Chlorocebus sabaeus Ubiquitin carboxyl-terminal hydrolase (USP8)

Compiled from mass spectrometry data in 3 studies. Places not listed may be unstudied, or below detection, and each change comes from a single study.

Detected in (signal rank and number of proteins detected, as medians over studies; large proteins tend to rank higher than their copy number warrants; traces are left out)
- COS-7 cells — rank 2000 of 7900 (1 study)
- Vero E6 cells — rank 1800 of 6100 (1 study)
- Vero E6 cells (Chlorocebus sabaeus with Severe acute respiratory syndrome coronavirus 2) — rank 2400 of 5300 (2 studies, 1800 to 2900)